## Trappc4 (Trafficking protein particle complex subunit 4), Mus musculus

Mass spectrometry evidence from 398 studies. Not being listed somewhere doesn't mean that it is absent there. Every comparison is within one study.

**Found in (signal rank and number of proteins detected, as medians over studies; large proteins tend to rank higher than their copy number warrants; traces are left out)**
  heart infarct border zone; #820 of 2900 (1 study)
  spinal cord macrophages; #1700 of 8400 (1 study)
  alveolar macrophages; #1200 of 4000 (1 study)
  nucleus accumbens; #1400 of 5400 (1 study)
  gonadal adipose tissue; #1600 of 6400 (1 study)
  adipose tissue; #1700 of 6500 (1 study)
  cultured microglia; #1800 of 7000 (1 study)
  subcutaneous adipose tissue; #2000 of 8700 (1 study)
  subcutaneous white adipose tissue; #1700 of 6100 (3 studies, 1100 to 2700)
  neuroblastoma tumor; #2000 of 8200 (2 studies, 1600 to 2400)
  lens fiber cells; #1100 of 2300 (1 study)
  kidney glomerulus; #2100 of 8800 (1 study)
  primary neurons; #2200 of 9200 (1 study)
  visceral adipose tissue; #2100 of 8700 (1 study)
  gonadal white adipocytes; #2000 of 7600 (1 study)
  corpus callosum; #1700 of 5100 (2 studies, 1400 to 2000)
  neural retina; #1900 of 6200 (2 studies, 1800 to 2000)
  liver sinusoidal endothelial cells; #2000 of 6500 (1 study)
  dorsal root ganglion macrophages; #1100 of 1900 (1 study)
  glomeruli; #2500 of 9700 (1 study)
  peritoneal macrophages; #2100 of 6800 (1 study)
  reticulocytes; #1200 of 2000 (1 study)
  nucleus pulposus; #1700 of 4300 (1 study)
  prefrontal cortex; #2100 of 6200 (3 studies, 2100 to 3000)
  retina; #1800 of 4600 (8 studies, middle half 1600 to 2600)
  round spermatids; #2100 of 6100 (2 studies, 1600 to 2600)
  brain; #2100 of 5800 (33 studies, middle half 1700 to 2500)
  thalamus; #2500 of 8800 (1 study)
  kidney tubules; #2100 of 6100 (2 studies, 1800 to 2500)
  γδT17 cells; #2100 of 6100 (1 study)
  brain endothelial cells; #2200 of 6400 (2 studies, 2000 to 2400)
  mIMCD3 cells; #2100 of 5400 (1 study)
  B16-F10 cells; #2400 of 7400 (1 study)
  microglia; #2200 of 6100 (8 studies, middle half 1800 to 2400)
  tendon; #1700 of 3600 (1 study)
  testis; #2300 of 6600 (6 studies, 1400 to 4000)
  full-grown oocytes; #1800 of 4200 (1 study)
  immortalized macrophages; #2000 of 4900 (1 study)
  colon; #2400 of 6800 (4 studies, 1500 to 3200)
  cerebellum; #2300 of 6600 (5 studies, 1400 to 4100)
  bone marrow-derived macrophages; #2300 of 6200 (7 studies, 1400 to 3500)
  lung; #2300 of 6300 (14 studies, middle half 1600 to 2500)
  sciatic nerve; #2300 of 6400 (5 studies, 1700 to 3200)
  astrocytes; #2400 of 6800 (2 studies, 2100 to 2700)
  activated B cells; #2600 of 7800 (2 studies, 2300 to 2800)
  calvarial osteoblasts; #2000 of 4800 (1 study)
  quadriceps muscle; #2000 of 4700 (2 studies, 1600 to 2400)
  lens; #1600 of 3100 (2 studies, 1100 to 2100)
  pancreatic islets; #2700 of 8400 (3 studies, 2700 to 3800)
  B16 cells; #2200 of 5600 (1 study)
  brown adipose tissue; #2100 of 5300 (7 studies, 1800 to 3300)
  hippocampal neurons; #2500 of 7300 (2 studies, 2400 to 2600)
  muscle; #1800 of 3500 (1 study)
  mini-oocytes; #2300 of 6000 (1 study)
  splenic red pulp macrophages; #2500 of 6400 (1 study)
  thymus; #2700 of 7900 (2 studies, 2300 to 3200)
  pancreatic epithelial cells; #2300 of 5400 (1 study)
  large intestine; #2700 of 7300 (1 study)
  macrophages; #2300 of 5500 (2 studies, 2200 to 2400)
  embryo head; #2700 of 7400 (1 study)
  stomach; #2800 of 7700 (3 studies, 1700 to 2900)
  spinal cord; #2300 of 5400 (2 studies, 1700 to 3000)
  kidney; #2500 of 5800 (16 studies, middle half 2200 to 2900)
  C2C12 cells; #2500 of 6100 (2 studies, 2500 to 2600)
  cerebral cortex; #2600 of 6300 (11 studies, middle half 2500 to 2900)
  morula; #2200 of 4300 (2 studies, 1400 to 3000)
  cortical astrocytes; #2700 of 6500 (1 study)
  spleen; #2800 of 7000 (10 studies, middle half 2300 to 3000)
  tenocytes; #2600 of 6200 (1 study)
  hippocampus; #2400 of 5200 (25 studies, middle half 2200 to 2700)
  NSC-34 cells; #2700 of 6300 (1 study)
  Hoxb8-derived macrophages; #2400 of 5100 (2 studies, 2100 to 2700)
  oocytes; #2000 of 3700 (3 studies, 1800 to 3200)
  hippocampal CA pyramidal cell layer; #2100 of 3800 (1 study)
  natural killer cells; #2300 of 4600 (2 studies, 1700 to 2900)
  cortical cultures; #2200 of 4200 (1 study)
  sperm; #2300 of 4600 (2 studies, 1700 to 2900)
  hypothalamus; #2800 of 6700 (4 studies, 1600 to 3400)
  cytotoxic T cells; #2800 of 6600 (5 studies, 2500 to 4400)
  CD4+ T cells; #2900 of 7100 (7 studies, 2500 to 3300)
  pancreas; #3000 of 7400 (2 studies, 2900 to 3100)
  N9 microglia; #2800 of 6300 (1 study)
  BV-2 cells; #2900 of 7100 (2 studies, 2400 to 3400)
  aorta; #2400 of 4600 (2 studies, 1800 to 3000)
  dorsal root ganglion; #3100 of 7900 (3 studies, 1500 to 3400)
  J774A.1 cells; #2700 of 5900 (1 study)
  epididymal white adipose tissue; #2600 of 5500 (4 studies, 2400 to 2800)
  T cells; #2800 of 6100 (3 studies, 2600 to 3700)
  peritoneal mast cells; #2400 of 4700 (1 study)
  preosteoclasts; #2700 of 5600 (1 study)
  blood basophils; #2200 of 3700 (1 study)
  peripheral nerve; #1900 of 2900 (1 study)
  immortalized bone marrow-derived macrophages; #2800 of 6300 (1 study)
  small intestine epithelium; #2500 of 4900 (1 study)
  BMA3.1A7 cells; #2700 of 5500 (1 study)
  olfactory bulb; #2500 of 4800 (2 studies, 960 to 4000)
  cortex; #2700 of 5400 (2 studies, 2500 to 2900)
  blood myeloid cells; #2800 of 6000 (1 study)
  CD8+ T cells; #3100 of 6900 (8 studies, middle half 2600 to 3400)
  B cells; #2900 of 6000 (3 studies, 1900 to 2900)
  midbrain; #2600 of 5100 (1 study)
  forebrain; #3200 of 7600 (1 study)
  MIN6 cells; #3400 of 8300 (1 study)
  cardiomyocytes; #2800 of 5800 (2 studies, 2400 to 3200)
  spleen B cells; #2800 of 5900 (2 studies, 2600 to 3100)
  bone marrow; #3200 of 7600 (2 studies, 3100 to 3400)
  MII oocytes; #2700 of 5200 (2 studies, 2500 to 2900)
  bEnd.3 cells; #2700 of 5300 (2 studies, 2200 to 3300)
  small intestine; #2900 of 6000 (2 studies, 2900 to 3000)
  skin fibroblasts; #2800 of 5400 (1 study)
  C2C12 myotubes; #2300 of 3800 (3 studies, 1700 to 4500)
  blastocyst; #2700 of 5200 (2 studies, 2300 to 3200)
  peritoneal exudate cells; #2600 of 4700 (1 study)
  late 2-cell embryo; #2800 of 5200 (2 studies, 2300 to 3200)
  NIH-3T3 cells; #3100 of 6800 (3 studies, 2900 to 3200)
  MutuDC cells; #3100 of 6400 (1 study)
  LLC cells; #2800 of 5500 (1 study)
  cortical cultures (Mus musculus with Human alphaherpesvirus 1); #2500 of 4100 (1 study)
  bone marrow neutrophils; #2500 of 4100 (2 studies, 2200 to 2700)
  muscle-tendon junction; #2200 of 3400 (1 study)
  muscle stem cells; #3200 of 6900 (1 study)
  embryonic cerebral cortex; #3100 of 6200 (2 studies, 2500 to 3600)
  skeletal muscle; #2900 of 5600 (4 studies, 2200 to 3200)
  heart; #2700 of 4900 (12 studies, middle half 2000 to 2900)
  RAW264.7 cells; #2900 of 5300 (3 studies, 1700 to 3600)
  soleus muscle; #2800 of 5000 (3 studies, 2300 to 3100)
  inhibitory forebrain neurons; #2400 of 3800 (1 study)
  activated splenocytes; #2800 of 5000 (1 study)
  ovary; #3300 of 6900 (2 studies, 3200 to 3400)
  heart left ventricle; #2400 of 3700 (2 studies, 1500 to 3300)
  somites; #3400 of 7500 (1 study)
  lung tumor; #3000 of 5500 (1 study)
  lung neutrophils; #2600 of 4200 (1 study)
  striatum; #3100 of 6100 (6 studies, 2400 to 3800)
  pancreatic cancer organoids; #2900 of 5100 (1 study)
  MH22a cells; #3200 of 6300 (1 study)
  NCU10K cells; #2400 of 3600 (1 study)
  cortical neurons; #3200 of 6000 (5 studies, 1800 to 3500)
  spermatocytes; #3400 of 7000 (1 study)
  late 1-cell embryo; #3000 of 5200 (2 studies, 2600 to 3400)
  Neuro-2a cells; #3500 of 7200 (2 studies, 3000 to 3900)
  spinal cord stem cell cultures; #2900 of 4900 (1 study)
  cultured hippocampal neurons; #2700 of 4400 (1 study)
  Hepa 1-6 cells; #3200 of 6100 (2 studies, 1800 to 4700)
  embryonic stem cells; #3300 of 6400 (11 studies, middle half 3200 to 4100)
  pericytes; #2900 of 5000 (1 study)
  intestinal epithelial cells; #3500 of 7300 (1 study)
  paw skin; #3500 of 6900 (2 studies, 3400 to 3600)
  podocytes; #3100 of 5500 (2 studies, 2400 to 3800)
  liver; #3200 of 5800 (40 studies, middle half 2600 to 3800)
  activated CD4+ T cells; #2900 of 4800 (1 study)
  fibroblasts; #3800 of 7900 (1 study)
  thoracic aorta; #3800 of 7900 (1 study)
  alveolar type 2 cells; #2600 of 3700 (1 study)
  embryonic fibroblasts; #3500 of 6800 (14 studies, middle half 3300 to 3700)
  intestine; #3700 of 7600 (3 studies, 2500 to 3800)
  pluripotent stem cells; #3600 of 7000 (1 study)
  glomerular endothelial cells; #2700 of 4000 (1 study)
  anterior presomitic mesoderm; #3800 of 7500 (1 study)
  right ventricle; #3000 of 4800 (2 studies, 2700 to 3300)
  colon epithelial cells; #3800 of 7300 (2 studies, 3300 to 4200)
  left ventricle; #3100 of 4800 (3 studies, 2700 to 3200)
  mammary xenograft tumor (Homo sapiens with Mus musculus); #4000 of 8100 (1 study)
  posterior presomitic mesoderm; #3800 of 7400 (1 study)
  Th2 cells; #3800 of 7200 (2 studies, 2800 to 4800)
  cardiac outflow tract; #3600 of 6200 (1 study)
  lymph node T cells; #3800 of 7000 (1 study)
  forearm bone; #3600 of 6400 (1 study)
  mast cells; #3700 of 6600 (1 study)
  naive CD4+ T cells; #3000 of 4500 (1 study)
  cancer-associated fibroblasts; #3400 of 5500 (1 study)
  hepatocytes; #3900 of 7100 (2 studies, 3800 to 4100)
  small cell lung cancer cells; #3500 of 5700 (1 study)
  gastruloids; #3300 of 5000 (1 study)
  bone marrow inflammatory monocytes; #3900 of 6700 (1 study)
  neocortex; #3400 of 5100 (1 study)
  blood progenitor cells; #4400 of 8300 (1 study)
  hepatoma cells; #4600 of 8600 (1 study)
  spinal cord neural stem cells; #3600 of 5400 (1 study)
  lung fibroblasts; #4200 of 7100 (1 study)
  spermatogonia; #4300 of 7300 (1 study)
  hematopoietic progenitor cells; #4100 of 6600 (1 study)
  distal colon; #3900 of 6000 (1 study)
  hippocampal graft (Homo sapiens with Mus musculus); #4500 of 7600 (1 study)
  LM3 cells; #3900 of 5800 (1 study)
  ML-1 cells; #4400 of 7100 (1 study)
  ileum; #4200 of 6100 (1 study)
  IMG microglial cells; #4700 of 7700 (2 studies)
  pelvis; #4200 of 6100 (1 study)
  proximal colon; #4100 of 5900 (1 study)
  femur; #4300 of 6200 (1 study)

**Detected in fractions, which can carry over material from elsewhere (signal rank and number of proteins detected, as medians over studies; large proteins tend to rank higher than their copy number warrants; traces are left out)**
  brain microvessels, microvascular fragments; #1600 of 9100 (1 study)
  bone marrow, cytoplasm; #2000 of 7300 (1 study)
  hippocampus, cytosol; #2200 of 7800 (1 study)

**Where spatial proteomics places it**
  cytoplasm (UniProt gives postsynaptic cell membrane and Golgi); liver

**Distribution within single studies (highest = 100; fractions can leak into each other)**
  cultured microglia 100, BV-2 cells 56, microglia 45
  gonadal adipose tissue 100, brain 89, subcutaneous white adipose tissue 85, kidney 56, down to bone marrow 35
  sciatic nerve 100, dorsal spinal cord 79, dorsal root ganglion 47, paw skin 37
  fractions of neural stem cells: cytosol 100, whole 64, nucleus 23
  fractions of 4T1 cells: 2800 g pellet 100, blebbisomes 92, large extracellular vesicles 88, small extracellular vesicles 55, down to motile vesicles 12

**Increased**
  day 4 neutrophils vs day 0 progenitors, control cells — neutrophils differentiated from mouse Hoxb8 cells for 4 days vs mouse Hoxb8 cell-derived progenitors, before differentiation — 2.1× (n=3)
  unilateral ureteral obstruction vs sham operation — kidney of adult mice — 2× (n=5)
  30% caloric restriction vs ad libitum feeding, both with vehicle — kidney of adult male C57Bl6 mice — quantified only in restriction + vehicle (n=5)
  hepatocyte-specific Atg7 knockout vs control — cytoplasmic fraction of livers from 3-month-old C57BL/6 mice — 1.6×
  IgE, IL-4 and IL-33 vs untreated — cultured primary mouse mast cells — 1.5× (n=4)
  postnatal day 5 vs day 2 — oocytes isolated from mouse ovaries — 1.6× (n=6)

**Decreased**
  anti-IgM + IL-4 (40 h) vs naive — B cells purified from lymph nodes of adult C57BL/6 mice — 1.6× (n=3)
  postnatal day 10 vs day 5 — oocytes isolated from mouse ovaries — 1.8× (n=6)

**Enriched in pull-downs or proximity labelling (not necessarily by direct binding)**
  Anxa1-Cre APEX2 pull-down vs Cre-negative control, Lrrk2 G2019S vehicle — streptavidin pull-downs of APEX2-biotinylated proteins from the substantia nigra pars compacta of adult mice with Anxa1-Cre-targeted dopamine neurons — quantified only in G2019S vehicle (n=3)
  APEX2 labeling vs APEX2-negative control — streptavidin pull-downs from ventral midbrain of adult mice with APEX2 expressed in dopaminergic neurons — quantified only in VM APEX2 (n=4)

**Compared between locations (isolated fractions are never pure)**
  MoVes vs small EVs — extracellular vesicles from mouse 4T1 breast cancer cells — 3.7× lower (n=3)
  MoVes vs large EVs — extracellular vesicles from mouse 4T1 breast cancer cells — 7.5× lower (n=3)
  dorsal spinal cord vs dorsal root ganglia — Mus musculus — 1.7× higher (n=6)
  kidney vs brain — Mus musculus — 1.4× lower (n=2)
  kidney vs liver, ZT10 — Mus musculus nuclear extract — 2.6× higher (n=3)
  liver vs brain — Mus musculus — 1.7× lower (n=2)
  nucleus vs whole cell input — mouse neural stem cells — 2.8× lower (n=4)
  nucleus vs cytosol — mouse neural stem cells — 4.1× lower (n=4)
  tendon vs central muscle — soleus muscle of mice, dissected into parts — 2.3× higher (n=4)